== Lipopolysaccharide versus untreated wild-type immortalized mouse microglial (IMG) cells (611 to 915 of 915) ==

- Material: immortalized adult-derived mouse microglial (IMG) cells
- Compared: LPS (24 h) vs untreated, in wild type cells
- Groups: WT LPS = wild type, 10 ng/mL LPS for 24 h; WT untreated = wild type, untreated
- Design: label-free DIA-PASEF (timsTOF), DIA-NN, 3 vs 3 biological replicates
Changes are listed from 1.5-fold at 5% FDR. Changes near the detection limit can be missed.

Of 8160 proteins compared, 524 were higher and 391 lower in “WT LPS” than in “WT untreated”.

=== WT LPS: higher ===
- Cast [P51125]: 1.8×, q=0.01
- Psmb8 [P28063]: 1.8×, q=0.0009
- Akap13 [E9Q394]: 1.8×, q=0.0002
- Txnrd1 [Q9JMH6]: 1.8×, q=0.0004
- Daam1 [Q8BPM0]: 1.8×, q=0.0009
- Traf3 [Q60803]: 1.8×, q=0.005
- Tubb2b [Q9CWF2]: 1.8×, q=0.02
- Il2rg [P34902]: 1.8×, q=0.0003
- Lacc1 [Q8BZT9]: 1.8×, q=0.0008
- Me1 [P06801]: 1.8×, q=0.0009
- Gramd1a [Q8VEF1]: 1.8×, q=0.0002
- Birc3 [O08863]: 1.8×, q=0.02
- Lto1 [Q8CH62]: 1.8×, q=0.009
- Eif4g2 [Q62448]: 1.8×, q=0.001
- Psph [Q99LS3]: 1.8×, q=0.0002
- Slc2a6 [Q3UDF0]: 1.8×, q=0.0006
- Ifi35 [Q9D8C4]: 1.8×, q=0.0002
- Slc16a3 [P57787]: 1.8×, q=0.003
- Atf3 [Q60765]: 1.8×, q=0.009
- Mllt6 [B1AR09]: 1.8×, q=0.01
- Stard5 [Q9EPQ7]: 1.8×, q=0.001
- Nfat5 [Q9WV30]: 1.8×, q=0.001
- Grpel2 [O88396]: 1.8×, q=0.008
- Stxbp1 [O08599]: 1.8×, q=0.0004
- Cpne2 [P59108]: 1.8×, q=0.003
- Flnb [Q80X90]: 1.8×, q=0.0005
- Mthfd2 [P18155]: 1.8×, q=0.001
- Cdv3 [Q4VAA2]: 1.8×, q=0.008
- Yrdc [Q3U5F4]: 1.8×, q=0.0003
- Icoslg [Q9JHJ8]: 1.8×, q=0.02
- Sesn2 [P58043]: 1.8×, q=0.002
- Ptafr [Q62035]: 1.8×, q=0.02
- Plekhm3 [Q8BM47]: 1.8×, q=0.005
- Sh3bp2 [Q06649]: 1.8×, q=0.003
- Trim13 [Q9CYB0]: 1.8×, q=0.0006
- Ankrd50 [F7BE84]: 1.8×, q=0.007
- Ndfip2 [Q91ZP6]: 1.8×, q=0.007
- Ptpn22 [P29352]: 1.8×, q=0.01
- Bnip3 [O55003]: 1.8×, q=0.02
- Esd [Q9R0P3]: 1.8×, q=0.0003
- Clec6a [Q9JKF4]: 1.8×, q=0.04
- Lpcat2 [Q8BYI6]: 1.8×, q=0.0004
- Fam221a [Q8C790]: 1.8×, q=0.02
- Osbpl3 [Q9DBS9]: 1.8×, q=0.0003
- Ptprj [Q64455]: 1.8×, q=0.0003
- Lamc1 [P02468]: 1.8×, q=0.0009
- Pttg1 [Q9CQJ7]: 1.8×, q=0.005
- Rilpl2 [Q99LE1]: 1.8×, q=0.003
- Mndal [D0QMC3]: 1.8×, q=0.0002
- Lrrc8c [Q8R502]: 1.8×, q=0.003
- Fam241a [Q9CZL2]: 1.8×, q=0.005
- Slc6a12 [P31651]: 1.8×, q=0.04
- Slc2a1 [P17809]: 1.8×, q=0.0003
- Galnt3 [P70419]: 1.8×, q=0.02
- Map6 [Q7TSJ2]: 1.8×, q=0.004
- Slc6a8 [Q8VBW1]: 1.7×, q=0.003
- Slc25a25 [A2ASZ8]: 1.7×, q=0.0005
- Nt5c3a [Q9D020]: 1.7×, q=0.0003
- Blnk [Q9QUN3]: 1.7×, q=0.006
- Myo1b [P46735]: 1.7×, q=0.005
- Ern1 [Q9EQY0]: 1.7×, q=0.002
- Tacc3 [Q9JJ11]: 1.7×, q=0.003
- Cpd [O89001]: 1.7×, q=0.0002
- Zup1 [Q3T9Z9]: 1.7×, q=0.03
- Cep43 [Q66JX5]: 1.7×, q=0.002
- Nampt [Q99KQ4]: 1.7×, q=0.002
- Sash1 [P59808]: 1.7×, q=0.004
- Limd1 [Q9QXD8]: 1.7×, q=0.003
- Ptpn23 [Q6PB44]: 1.7×, q=0.0003
- Tapbpl [Q8VD31]: 1.7×, q=0.009
- Ppm1f [Q8CGA0]: 1.7×, q=0.007
- Mllt3 [A2AM29]: 1.7×, q=0.004
- Igsf8 [Q8R366]: 1.7×, q=0.0002
- Sdc1 [P18828]: 1.7×, q=0.008
- Tpm4 [Q6IRU2]: 1.7×, q=0.02
- Agpat4 [Q8K4X7]: 1.7×, q=0.0004
- Foxp4 [Q9DBY0]: 1.7×, q=0.009
- Rassf4 [Q8CB96]: 1.7×, q=0.001
- Slfn9 [B1ARD6]: 1.7×, q=0.0003
- Ppfia1 [B2RXQ2]: 1.7×, q=0.01
- Ninj1 [O70131]: 1.7×, q=0.04
- Nmi [O35309]: 1.7×, q=0.0004
- Gsr [P47791]: 1.7×, q=0.002
- Tcof1 [O08784]: 1.7×, q=0.0007
- Mtmr14 [Q8VEL2]: 1.7×, q=0.0007
- Map1b [P14873]: 1.7×, q=0.02
- Tom1l2 [Q5SRX1]: 1.7×, q=0.002
- Dck [P43346]: 1.7×, q=0.005
- Psmb10 [O35955]: 1.7×, q=0.002
- Prkcd [P28867]: 1.7×, q=0.004
- Znfx1 [Q8R151]: 1.7×, q=0.0003
- Gfpt1 [P47856]: 1.7×, q=0.0005
- Cmtr1 [Q9DBC3]: 1.7×, q=0.0005
- Tanc1 [Q0VGY8]: 1.6×, q=0.003
- Msrb1 [Q9JLC3]: 1.6×, q=0.04
- Ktn1 [Q61595]: 1.6×, q=0.0004
- Raet1b [O08603]: 1.6×, q=0.002
- Impact [O55091]: 1.6×, q=0.0003
- Acot7 [Q91V12]: 1.6×, q=0.0005
- Slain2 [Q8CI08]: 1.6×, q=0.01
- Rffl [Q6ZQM0]: 1.6×, q=0.008
- Aldh1l2 [Q8K009]: 1.6×, q=0.0008
- Slc16a10 [Q3U9N9]: 1.6×, q=0.002
- Ric8a [Q3TIR3]: 1.6×, q=0.001
- Apba3 [O88888]: 1.6×, q=0.04
- Pea15 [Q62048]: 1.6×, q=0.001
- Rbpj [P31266]: 1.6×, q=0.0004
- Trip10 [Q8CJ53]: 1.6×, q=0.0003
- Ube2s [Q921J4]: 1.6×, q=0.0009
- Sars1 [P26638]: 1.6×, q=0.003
- Spty2d1 [Q68FG3]: 1.6×, q=0.007
- Gbe1 [Q9D6Y9]: 1.6×, q=0.004
- Triobp [Q99KW3]: 1.6×, q=0.01
- Cd47 [Q61735]: 1.6×, q=0.003
- Tnfrsf22 [Q9ER62]: 1.6×, q=0.003
- Gramd1b [Q80TI0]: 1.6×, q=0.001
- Snx20 [Q9D2Y5]: 1.6×, q=0.002
- Msr1 [P30204]: 1.6×, q=0.008
- Vps36 [Q91XD6]: 1.6×, q=0.001
- Idnk [Q8R0J8]: 1.6×, q=0.008
- Gpx1 [P11352]: 1.6×, q=0.0008
- Syn1 [O88935]: 1.6×, q=0.03
- Etv3 [Q8R4Z4]: 1.6×, q=0.04
- Impdh1 [P50096]: 1.6×, q=0.0009
- Trmo [Q562D6]: 1.6×, q=0.003
- Cers6 [Q8C172]: 1.6×, q=0.03
- Parp3 [Q3ULW8]: 1.6×, q=0.002
- Psmd10 [Q9Z2X2]: 1.6×, q=0.001
- Diaph2 [O70566]: 1.6×, q=0.0007
- Slc16a6 [B1AT66]: 1.6×, q=0.03
- Skap2 [Q3UND0]: 1.6×, q=0.0009
- Zfand2b [Q91X58]: 1.6×, q=0.02
- Myadm [O35682]: 1.6×, q=0.001
- Mindy3 [Q9CV28]: 1.6×, q=0.006
- A630001G21Rik [Q3UTB2]: 1.6×, q=0.003
- Mtrr [Q8C1A3]: 1.6×, q=0.003
- Prkaa2 [Q8BRK8]: 1.6×, q=0.0008
- Spryd7 [Q3TFQ1]: 1.6×, q=0.004
- Tbrg1 [Q3UB74]: 1.6×, q=0.01
- Ahsa2 [Q8N9S3]: 1.6×, q=0.002
- Ccdc186 [Q8C9S4]: 1.6×, q=0.003
- Acsl4 [Q9QUJ7]: 1.6×, q=0.002
- P4ha1 [Q60715]: 1.6×, q=0.0005
- Tfg [Q9Z1A1]: 1.6×, q=0.01
- Rbmx [Q9WV02]: 1.6×, q=0.01
- Atf6 [F6VAN0]: 1.6×, q=0.007
- Phf19 [Q9CXG9]: 1.6×, q=0.005
- Abcc1 [O35379]: 1.6×, q=0.0005
- Tes [P47226]: 1.6×, q=0.003
- Gstt3 [Q99L20]: 1.6×, q=0.03
- Nufip2 [Q5F2E7]: 1.6×, q=0.002
- H2-T23 [P06339]: 1.6×, q=0.03
- Tagln2 [Q9WVA4]: 1.6×, q=0.03
- Tlr3 [Q99MB1]: 1.6×, q=0.004
- Herpud1 [Q9JJK5]: 1.6×, q=0.02
- Stk10 [O55098]: 1.6×, q=0.01
- Eurl [Q9D7G4]: 1.6×, q=0.01
- Rybp [Q8CCI5]: 1.6×, q=0.002
- Zng1 [Q8VEH6]: 1.6×, q=0.0008
- Retreg1 [Q8VE91]: 1.6×, q=0.003
- Actb [P60710]: 1.6×, q=0.03
- Gm11639 [A0A1D5RLM8]: 1.6×, q=0.04
- Srpra [Q9DBG7]: 1.6×, q=0.001
- Mmtag2 [Q99LX5]: 1.6×, q=0.03
- Zc3hav1 [Q3UPF5]: 1.6×, q=0.002
- Flna [Q8BTM8]: 1.6×, q=0.004
- Ugcg [O88693]: 1.6×, q=0.009
- Aars1 [Q8BGQ7]: 1.5×, q=0.0008
- Bicd2 [Q921C5]: 1.5×, q=0.001
- Rcsd1 [Q3UZA1]: 1.5×, q=0.04
- Cstb [Q62426]: 1.5×, q=0.005
- Stk3 [Q9JI10]: 1.5×, q=0.0005
- Ubap2 [Q91VX2]: 1.5×, q=0.007
- Wfs1 [P56695]: 1.5×, q=0.005
- Cbl [P22682]: 1.5×, q=0.002
- Pou2f1 [P25425]: 1.5×, q=0.03
- Asns [Q61024]: 1.5×, q=0.001
- Ifitm2 [Q99J93]: 1.5×, q=0.04
- Ddx24 [Q9ESV0]: 1.5×, q=0.001
- Dclre1c [Q8K4J0]: 1.5×, q=0.04
- Tax1bp1 [Q3UKC1]: 1.5×, q=0.003
- Nubp1 [Q9R060]: 1.5×, q=0.02
- Znrf2 [Q71FD5]: 1.5×, q=0.007
- Nrp2 [O35375]: 1.5×, q=0.0007
- Tmem219 [Q9D123]: 1.5×, q=0.02
- Gsap [Q3TCV3]: 1.5×, q=0.01
- Parp16 [Q7TMM8]: 1.5×, q=0.03
- 2410004B18Rik [A0A087WQ28]: 1.5×, q=0.002
- Hk2 [O08528]: 1.5×, q=0.003
- Pdlim7 [Q3TJD7]: 1.5×, q=0.005
- Aven [Q9D9K3]: 1.5×, q=0.003
- Ppp1r18 [Q8BQ30]: 1.5×, q=0.002
- Calhm6 [Q8C9E8]: 1.5×, q=0.05
- Atp8b4 [A2ANX3]: 1.5×, q=0.002
- Cars1 [Q9ER72]: 1.5×, q=0.001
- Map4 [P27546]: 1.5×, q=0.002
- Bcl2l11 [O54918]: 1.5×, q=0.02
- Klc2 [O88448]: 1.5×, q=0.003
- Zmynd19 [Q9CQG3]: 1.5×, q=0.04
- Ino80b [Q99PT3]: 1.5×, q=0.03
- Stam2 [O88811]: 1.5×, q=0.004
- Nherf1 [P70441]: 1.5×, q=0.005
- Cd44 [P15379]: 1.5×, q=0.002
- Naa12 [Q9CQX6]: 1.5×, q=0.001
- Plek [Q9JHK5]: 1.5×, q=0.001
- Prrc2c [Q3TLH4]: 1.5×, q=0.01
- Eeig1 [Q78T81]: 1.5×, q=0.02
- Uso1 [Q9Z1Z0]: 1.5×, q=0.001
- Pc [Q05920]: 1.5×, q=0.0007
- Ube2f [Q9CY34]: 1.5×, q=0.005

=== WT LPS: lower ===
- Mblac2 [Q8BL86]: 1.6×, q=0.04
- Ptov1 [Q91VU8]: 1.6×, q=0.05
- Saraf [Q8R3Q0]: 1.6×, q=0.002
- Srebf2 [Q3U1N2]: 1.6×, q=0.03
- Ndufa7 [Q9Z1P6]: 1.6×, q=0.02
- Ctso [Q8BM88]: 1.6×, q=0.003
- Rabac1 [Q9Z0S9]: 1.6×, q=0.007
- Smpd2 [O70572]: 1.6×, q=0.005
- Nfia [Q02780]: 1.6×, q=0.005
- Scp2 [P32020]: 1.6×, q=0.006
- Ctsa [P16675]: 1.6×, q=0.0009
- Mtnd5 [P03921]: 1.6×, q=0.005
- Mrpl15 [Q9CPR5]: 1.6×, q=0.02
- Efr3b [Q6ZQ18]: 1.6×, q=0.02
- Rtn4ip1 [Q924D0]: 1.6×, q=0.002
- Nnt [Q61941]: 1.6×, q=0.002
- Tlr4 [Q9QUK6]: 1.6×, q=0.02
- Phf2 [Q9WTU0]: 1.6×, q=0.008
- Phaf1 [Q922R1]: 1.6×, q=0.04
- Ndufs2 [Q91WD5]: 1.6×, q=0.003
- Mprip [P97434]: 1.6×, q=0.001
- Brd1 [G5E8P1]: 1.6×, q=0.003
- Emc6 [Q9CQW0]: 1.5×, q=0.04
- Glg1 [Q61543]: 1.5×, q=0.001
- Pla2g15 [Q8VEB4]: 1.5×, q=0.003
- Reps2 [Q80XA6]: 1.5×, q=0.04
- Rftn1 [Q6A0D4]: 1.5×, q=0.0009
- Suv39h1 [O54864]: 1.5×, q=0.002
- Inpp5k [Q8C5L6]: 1.5×, q=0.02
- Acad10 [Q8K370]: 1.5×, q=0.002
- Cd300a [Q6SJQ0]: 1.5×, q=0.007
- Nrros [Q8BMT4]: 1.5×, q=0.02
- Steap3 [Q8CI59]: 1.5×, q=0.003
- Cd151 [O35566]: 1.5×, q=0.01
- Glipr1 [Q9CWG1]: 1.5×, q=0.01
- Auh [Q9JLZ3]: 1.5×, q=0.009
- Mrps18a [Q99N85]: 1.5×, q=0.003
- Ctsk [P55097]: 1.5×, q=0.001
- Mthfs [Q9D110]: 1.5×, q=0.02
- Malsu1 [Q9CWV0]: 1.5×, q=0.003
- Ldb1 [P70662]: 1.5×, q=0.006
- Dock1 [Q8BUR4]: 1.5×, q=0.002
- Rnasel [Q05921]: 1.5×, q=0.03
- Hexa [P29416]: 1.5×, q=0.0009
- Pcyox1 [Q9CQF9]: 1.5×, q=0.003
- Hdhd5 [Q91WM2]: 1.5×, q=0.006
- Smpd1 [Q04519]: 1.5×, q=0.009
- Cyp4f16 [Q99N17]: 1.5×, q=0.03
- Zfp65 [Q91W94]: 1.5×, q=0.004
- Tspan13 [Q9D8C2]: 1.5×, q=0.02
- Fuca2 [Q99KR8]: 1.5×, q=0.006
- Siva1 [O54926]: 1.5×, q=0.04
- Tspan7 [Q62283]: 1.5×, q=0.03
- Mrps33 [Q9D2R8]: 1.5×, q=0.02
- Mau2 [Q9D2X5]: 1.5×, q=0.009
- Vars2 [Q3U2A8]: 1.5×, q=0.002
- Oma1 [Q9D8H7]: 1.5×, q=0.004
- Sh2d3c [Q9QZS8]: 1.5×, q=0.007
- Mrm2 [Q9CPY0]: 1.5×, q=0.02
- Efr3a [Q8BG67]: 1.5×, q=0.002
- Ctss [O70370]: 1.5×, q=0.01
- Mrpl35 [Q9CQL6]: 1.5×, q=0.04
- Chek2 [Q9Z265]: 1.5×, q=0.003
- Ndufs3 [Q9DCT2]: 1.5×, q=0.002
- Trappc6a [Q78XR0]: 1.5×, q=0.002
- Mfge8 [P21956]: 1.5×, q=0.002
- Atraid [Q6PGD0]: 1.5×, q=0.02
- Stard7 [Q8R1R3]: 1.5×, q=0.003
- H1-5 [P43276]: 1.5×, q=0.005
- Xpc [P51612]: 1.5×, q=0.005
- Fahd1 [Q8R0F8]: 1.5×, q=0.004
- Pcca [Q91ZA3]: 1.5×, q=0.0009
- Vrk3 [Q8K3G5]: 1.5×, q=0.002
- Pold1 [P52431]: 1.5×, q=0.001
- Mrps11 [Q9DCA2]: 1.5×, q=0.004
- Phf8 [Q80TJ7]: 1.5×, q=0.003
- Zfp266 [E9Q2S7]: 1.5×, q=0.02
- Elovl6 [Q920L5]: 1.5×, q=0.01
- Acadm [P45952]: 1.5×, q=0.02
- Tmod1 [P49813]: 1.5×, q=0.02
- Glt8d1 [Q6NSU3]: 1.5×, q=0.002
- Mbtd1 [Q6P5G3]: 1.5×, q=0.002
- Phka2 [Q8BWJ3]: 1.5×, q=0.003
- Mef2a [Q60929]: 1.5×, q=0.01
- Napsa [O09043]: 1.5×, q=0.02
- Tent2 [Q91YI6]: 1.5×, q=0.02
- Capn2 [O08529]: 1.5×, q=0.005
- Mgmt [P26187]: 1.5×, q=0.008
- Chchd5 [Q9CQP3]: 1.5×, q=0.02
- P10404 MLV-related proviral Env polyprotein: 1.5×, q=0.0007
- Ndufa1 [O35683]: 1.5×, q=0.008
- Rap2b [P61226]: 1.5×, q=0.001
- Tpk1 [Q9R0M5]: 1.5×, q=0.02
- Rgs10 [Q9CQE5]: 1.5×, q=0.02
- Mettl9 [Q9EPL4]: 1.5×, q=0.007